# RHTO_01252 C-22 sterol desaturase in Rhodotorula toruloides

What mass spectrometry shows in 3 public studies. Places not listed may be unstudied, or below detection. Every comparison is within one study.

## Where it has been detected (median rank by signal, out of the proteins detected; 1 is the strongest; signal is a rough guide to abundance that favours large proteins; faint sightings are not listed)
- cultured cells: rank 1200 of 2800 (3 studies, 760 to 2000)

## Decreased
- Rhodotorula toruloides CBS 14 cells grown in batch bioreactor cultures under nitrogen limitation; xylose vs glucose as sole carbon source: 1.5x (n=3)
- Rhodotorula toruloides cells grown on xylose in batch bioreactors; 120 h stationary phase vs 48 h exponential phase: 6.5x (n=3)
- Rhodotorula toruloides cells grown on xylose in batch bioreactors; 168 h late stationary phase vs 48 h exponential phase: quantified only in Reference 48 h (n=3)